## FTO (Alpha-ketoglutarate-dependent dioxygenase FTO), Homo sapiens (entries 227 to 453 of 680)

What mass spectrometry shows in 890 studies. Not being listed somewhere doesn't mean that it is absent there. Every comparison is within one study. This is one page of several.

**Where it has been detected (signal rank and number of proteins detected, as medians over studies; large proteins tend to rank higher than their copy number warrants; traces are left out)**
- TT cells | #2500 of 8100 (1 study)
- HT-1080 cells | #2500 of 8200 (3 studies, 2000 to 2800)
- pancreatic tumor | #2500 of 8200 (2 studies, 2400 to 2600)
- A549-ACE2 cells (Homo sapiens with Severe acute respiratory syndrome coronavirus 2) | #2100 of 5700 (3 studies, 1700 to 3000)
- colorectal cancer organoids | #2200 of 6300 (2 studies, 1900 to 2600)
- SEM cells | #2500 of 8100 (1 study)
- SK-MEL-28 cells | #2900 of 11000 (1 study)
- A375R cells | #2100 of 5600 (1 study)
- UM-UC-3 cells | #1800 of 4100 (2 studies, 1400 to 2300)
- LS180 cells | #2900 of 11000 (1 study)
- MNT-1 cells | #2100 of 5800 (2 studies, 2100 to 2200)
- Calu-3 cells (Homo sapiens with Severe acute respiratory syndrome coronavirus 2) | #2400 of 7400 (4 studies, 1400 to 2800)
- peripheral blood mononuclear cells | #2200 of 6100 (4 studies, 1600 to 3300)
- 92-1 cells | #1500 of 2900 (1 study)
- kidney organoids | #1800 of 3800 (2 studies, 1700 to 1900)
- SeAx cells | #1700 of 3500 (1 study)
- induced pluripotent stem cells | #2500 of 7500 (16 studies, middle half 2100 to 2900)
- pericytes (Homo sapiens with Severe acute respiratory syndrome coronavirus 2) | #2300 of 6500 (1 study)
- white matter | #2400 of 6900 (1 study)
- pancreatic islets | #2000 of 4700 (3 studies, 1600 to 2400)
- SW620 cells | #2300 of 6700 (4 studies, 1700 to 2600)
- metastatic tumor | #1300 of 2100 (1 study)
- testis | #1800 of 3900 (2 studies, 1200 to 2400)
- HMEC-1 cells | #1700 of 3300 (1 study)
- MIA PaCa-2 cells | #2300 of 6100 (8 studies, middle half 2000 to 3000)
- NB4 cells | #2200 of 6000 (1 study)
- pericytes (Homo sapiens with Human immunodeficiency virus 1 with Severe acute respiratory syndrome coronavirus 2) | #2300 of 6500 (1 study)
- SNU-387 cells | #2300 of 6300 (2 studies, 1600 to 3000)
- granulosa cells | #2100 of 5200 (2 studies, 2000 to 2200)
- DU145 cells | #2300 of 6200 (2 studies)
- cultured cancer cells | #2700 of 8300 (1 study)
- embryoid bodies | #2500 of 7200 (1 study)
- OCI-AML5 cells | #2200 of 5900 (1 study)
- intestinal epithelial cell monolayers | #2200 of 5500 (1 study)
- Ramos cells | #2200 of 5500 (4 studies, 1600 to 2800)
- mesenchymal stem cells | #2400 of 6900 (2 studies, 1500 to 3300)
- HFFF2 cells (Homo sapiens with Human betaherpesvirus 5) | #2400 of 6800 (1 study)
- olfactory bulb | #1500 of 2700 (1 study)
- MM.1S cells | #2300 of 5900 (7 studies, 1400 to 3100)
- astrocytes | #1900 of 4000 (3 studies, 1300 to 2700)
- DKFZ-BT66 cells | #2200 of 5700 (1 study)
- conventional CD4+ T cells | #1600 of 3000 (1 study)
- SW480 cells | #2500 of 6900 (7 studies, 1900 to 3600)
- EOL-1 cells | #2300 of 5900 (1 study)
- urothelial cells (Homo sapiens with BK polyomavirus) | #2600 of 7500 (1 study)
- MDA-MB-231-LM2 cells | #2200 of 5600 (1 study)
- WM239A cells | #2500 of 7200 (1 study)
- brainstem organoids | #1600 of 3000 (1 study)
- imBMEP-A cells | #1800 of 3500 (1 study)
- LX-2 cells | #2600 of 7300 (2 studies, 2100 to 3100)
- BT-474 cells | #2300 of 5800 (4 studies, 1300 to 4500)
- thymus | #1700 of 3100 (1 study)
- HUVEC | #2400 of 6500 (5 studies, 1700 to 4200)
- endothelial colony forming cells | #2800 of 8300 (1 study)
- U937 cells | #2200 of 5400 (6 studies, 1400 to 2800)
- A549 cells (Homo sapiens with Influenza B virus) | #2200 of 5300 (1 study)
- patient-derived glioblastoma cells | #1900 of 4100 (1 study)
- skin tumor | #2500 of 6500 (1 study)
- Tig120 fibroblasts | #1800 of 3500 (1 study)
- SKM-1 cells | #2400 of 6000 (1 study)
- epithelial cells | #1600 of 2900 (1 study)
- MDA-MB-415 cells | #2000 of 4000 (1 study)
- Expi293F cells | #1800 of 3400 (1 study)
- lung | #2900 of 8800 (3 studies, 2400 to 3800)
- enteroids | #2400 of 6300 (1 study)
- CD34+ hematopoietic stem/progenitor cells | #2600 of 7000 (1 study)
- urothelial cells | #2700 of 7500 (1 study)
- low-grade serous ovarian carcinoma cell lines | #2300 of 5500 (1 study)
- NCH82 cells | #1600 of 2600 (1 study)
- Flp-In T-REx 293 cells | #2800 of 8300 (1 study)
- lung adenocarcinoma cells | #2600 of 7100 (2 studies, 1500 to 3700)
- DAOY cells | #2400 of 5900 (2 studies, 2200 to 2500)
- aortic endothelial cells | #2400 of 6100 (2 studies, 1900 to 2900)
- iPSC-derived astrocytes | #2600 of 6900 (3 studies, 2500 to 4300)
- kidney tubulointerstitium | #2600 of 6800 (1 study)
- ML-2 cells | #2400 of 5800 (1 study)
- pericytes | #2500 of 6500 (1 study)
- PC-3 cells | #2500 of 6400 (9 studies, middle half 2400 to 2900)
- cortical plate | #1600 of 2600 (1 study)
- MRC-5 cells | #1900 of 3500 (1 study)
- DKFZ-BT40 cells | #2400 of 5600 (1 study)
- HCCLM3 cells | #2400 of 5800 (1 study)
- mammary epithelial and breast cancer cell lines | #2100 of 4300 (1 study)
- SD-1 cells | #2400 of 5700 (1 study)
- hippocampus | #2200 of 4800 (1 study)
- colon cancer cells | #2500 of 6100 (1 study)
- skin fibroblasts | #2100 of 4400 (7 studies, 1800 to 4600)
- HPNE cells | #2200 of 4900 (1 study)
- MCF10A cells | #2700 of 7200 (5 studies, 2200 to 4200)
- HMC3 cells | #2800 of 8100 (2 studies, 2100 to 3600)
- pluripotent stem cells | #2400 of 5600 (1 study)
- CD3+ T cells | #1800 of 3100 (1 study)
- T cells | #1900 of 3700 (4 studies, 1500 to 2300)
- tumor | #2500 of 6200 (1 study)
- SU.86.86 cells | #2800 of 7900 (1 study)
- NT2-D1 cells | #2200 of 4800 (1 study)
- melanoma | #2700 of 7300 (3 studies, 2100 to 2800)
- T47D cells | #2400 of 5600 (5 studies, 1500 to 3100)
- BT-20 cells | #2500 of 6000 (2 studies, 2100 to 2900)
- dorsolateral prefrontal cortex | #1700 of 2800 (1 study)
- SCC13 cells | #2100 of 4400 (1 study)
- OKF6/TERT1 cells | #2100 of 4100 (1 study)
- pancreatic cancer cells | #2700 of 7000 (2 studies, 2500 to 2900)
- osteoblasts | #2700 of 7100 (1 study)
- frontal lobe | #1800 of 3000 (1 study)
- LM3 cells | #2300 of 5300 (1 study)
- Kasumi-1 cells | #2300 of 5000 (2 studies, 2300 to 2400)
- iPSC-derived podocytes | #1900 of 3400 (1 study)
- SK-MEL-2 cells | #2600 of 6600 (1 study)
- EA.hy926 cells | #2900 of 7900 (2 studies, 1800 to 4000)
- prostate cancer cells | #3000 of 8400 (2 studies, 2000 to 3900)
- pleura | #2400 of 5500 (1 study)
- VCaP cells | #2800 of 7100 (1 study)
- SW1990 cells | #2700 of 7000 (1 study)
- MDA-MB-231 cells | #2500 of 5900 (17 studies, middle half 1900 to 3400)
- HFFF2 cells | #2700 of 6700 (1 study)
- EGI-1 cells | #2500 of 5800 (1 study)
- Huh7 cells (Homo sapiens with SARS coronavirus) | #2600 of 6500 (1 study)
- tumor pericytes | #2500 of 5600 (1 study)
- CCRF-CEM cells | #2000 of 3600 (1 study)
- P12-ICHIKAWA cells | #1900 of 3300 (1 study)
- KG-1 cells | #2600 of 6000 (1 study)
- CD34+ bone marrow cells | #2100 of 4100 (1 study)
- ES-2 cells | #2300 of 4800 (1 study)
- SK-N-BE(2)-C cells | #2300 of 4700 (1 study)
- exocrine pancreas | #2500 of 5800 (2 studies, 2400 to 2700)
- aortic smooth muscle cells | #2400 of 5300 (1 study)
- MCF-7 cells | #2700 of 6700 (16 studies, middle half 2400 to 3200)
- PNT1A cells | #2400 of 5300 (1 study)
- NB1 cells | #3000 of 8300 (2 studies, 3000 to 3100)
- ME-1 cells | #2500 of 5800 (1 study)
- bone marrow mesenchymal stem cells | #2500 of 5500 (2 studies, 2200 to 2800)
- SK-N-SH cells | #1900 of 3300 (1 study)
- brain endothelial cells | #3100 of 8500 (1 study)
- CD8+ CAR-T cells | #2700 of 6400 (1 study)
- liver sinusoidal endothelial cells | #2800 of 6800 (1 study)
- THP-1 cells | #2600 of 6100 (9 studies, middle half 1900 to 2800)
- OCI-AML3 cells | #2200 of 4300 (3 studies, 1900 to 2300)
- Calu-3 cells | #2900 of 7400 (2 studies, 2800 to 3100)
- chronic lymphocytic leukemia cells | #2100 of 3800 (3 studies, 1700 to 2300)
- right atrial appendage | #2100 of 3900 (1 study)
- patient-derived tumoroids | #2800 of 6600 (1 study)
- RD cells | #3000 of 7700 (2 studies, 2900 to 3100)
- dermal fibroblasts | #2600 of 5800 (7 studies, 2000 to 3800)
- NCI-H838 cells | #1900 of 3100 (1 study)
- fibroblasts | #2800 of 6800 (5 studies, 1200 to 3500)
- Hs 578T cells | #2600 of 5600 (2 studies, 1300 to 3800)
- brain | #2600 of 5700 (2 studies)
- A549 cells (Homo sapiens with Severe acute respiratory syndrome coronavirus 2) | #2300 of 4500 (3 studies, 2100 to 3100)
- craniopharyngioma | #2500 of 5300 (1 study)
- Caco-2 cells | #2500 of 5200 (5 studies, 1000 to 2900)
- meibomian gland carcinoma cells | #2100 of 3800 (1 study)
- PLB-985 cells | #2700 of 5900 (1 study)
- MFM223 and MDA-MB-231 cells | #2900 of 6900 (1 study)
- H441 cells | #3100 of 7700 (2 studies, 2400 to 3700)
- SK-N-SH cells (Homo sapiens with West Nile virus) | #2000 of 3200 (1 study)
- regulatory T cells | #1900 of 3100 (1 study)
- skeletal muscle fibers | #2000 of 3200 (1 study)
- synovial membrane | #2900 of 7000 (1 study)
- JHOC-5 cells | #2900 of 6900 (2 studies, 2800 to 3100)
- Ishikawa cells | #2600 of 5400 (2 studies, 2500 to 2700)
- H1792 cells | #1900 of 2900 (1 study)
- MV4-11 cells | #2900 of 6700 (5 studies, 2600 to 4100)
- HEL92.1.7 cells | #2700 of 5800 (1 study)
- PSN1 cells | #3400 of 8900 (1 study)
- pelvis | #2600 of 5400 (1 study)
- paraganglioma | #2100 of 3500 (1 study)
- OCI-AML2 cells | #2600 of 5200 (2 studies)
- SK-N-SH cells (Homo sapiens with Japanese encephalitis virus) | #2000 of 3200 (1 study)
- gastric cancer cell lines | #3100 of 7500 (1 study)
- peripheral blood leukocytes | #2300 of 4100 (1 study)
- umbilical vein endothelial cells | #2800 of 5900 (3 studies, 2700 to 3400)
- HSB-2 cells | #2100 of 3300 (1 study)
- HLE-B3 cells | #2500 of 4600 (1 study)
- vertebra | #2700 of 5700 (1 study)
- SKOV3-IP1 cells | #2900 of 6300 (1 study)
- HFF-1 cells | #3100 of 7200 (2 studies, 2700 to 3500)
- coronary artery endothelial cells | #2500 of 4800 (2 studies, 2000 to 3000)
- myoblasts (Homo sapiens with Zika virus) | #2100 of 3300 (1 study)
- CD8+ T cell clones | #1900 of 2800 (1 study)
- MOLT-16 cells | #2100 of 3400 (1 study)
- hippocampal graft (Homo sapiens with Mus musculus) | #3200 of 7600 (1 study)
- AMO-1 cells | #2600 of 5300 (1 study)
- GAMG cells | #3000 of 7000 (2 studies, 2400 to 3700)
- Caco-2 cells (Homo sapiens with Severe acute respiratory syndrome coronavirus 2) | #2600 of 5100 (4 studies, 2300 to 2900)
- SK-OV-3 cells | #2600 of 4800 (3 studies, 2300 to 2900)
- pancreatic cancer cell lines | #2200 of 3500 (1 study)
- UT-7 cells | #2800 of 5900 (1 study)
- COR-L24 cells | #3400 of 8500 (1 study)
- SIG-M5 cells | #2800 of 5800 (1 study)
- KYSE-270 cells | #3400 of 8300 (1 study)
- GP2d cells | #2900 of 6200 (1 study)
- ERα-CALUX cells | #2600 of 4700 (1 study)
- AML blasts | #2800 of 5800 (2 studies, 2800 to 2900)
- ovarian tumor | #3200 of 7300 (3 studies, 2500 to 3600)
- Huh7 cells (Homo sapiens with MERS coronavirus) | #3100 of 6900 (1 study)
- cartilage chondrocytes | #2100 of 3100 (1 study)
- HEK293A cells | #2500 of 4400 (1 study)
- HFF-1 cells (Homo sapiens with Human betaherpesvirus 5) | #2700 of 5100 (1 study)
- prefrontal cortex | #3500 of 8500 (1 study)
- liver endothelial cells | #3400 of 8400 (1 study)
- SW48 cells | #2200 of 3400 (1 study)
- myoblasts | #2200 of 3400 (1 study)
- SK-MEL-239 cells | #2600 of 4700 (1 study)
- foreskin fibroblasts | #3200 of 7200 (1 study)
- HT-29 cells | #3400 of 8300 (4 studies, 2500 to 3900)
- 2102Ep cells | #2100 of 3200 (1 study)
- HFF-1 cells (Homo sapiens with Monkeypox virus) | #2100 of 3000 (1 study)
- stem cell-derived islets | #2600 of 4700 (1 study)
- RCC4 cells | #3000 of 6300 (1 study)
- myocardium | #2900 of 6000 (1 study)
- low-density neutrophils | #2100 of 3100 (1 study)
- lung endothelial cells | #3500 of 8500 (1 study)
- valve interstitial cells | #3300 of 7600 (1 study)
- kidney endothelial cells | #3500 of 8500 (1 study)
- MEG-01 cells | #3300 of 7300 (2 studies)
- 143B cells | #2600 of 4500 (1 study)
- dentate gyrus | #2700 of 4900 (1 study)
- keratinocytes | #2500 of 4200 (2 studies, 2400 to 2600)
- cardiac endothelial cells | #3500 of 8400 (1 study)
- MCF7 and T47D cells | #3300 of 7400 (1 study)
- K562 cells | #3200 of 7000 (15 studies, middle half 2800 to 3600)
- KURAMOCHI cells | #2800 of 5100 (1 study)
- iPSC-derived cardiomyocyte differentiation culture | #2600 of 4400 (1 study)
- RKO cells | #3300 of 7100 (4 studies, 2600 to 3800)
- dental pulp stem cells | #2600 of 4400 (1 study)
- breast | #3200 of 6600 (2 studies, 3100 to 3300)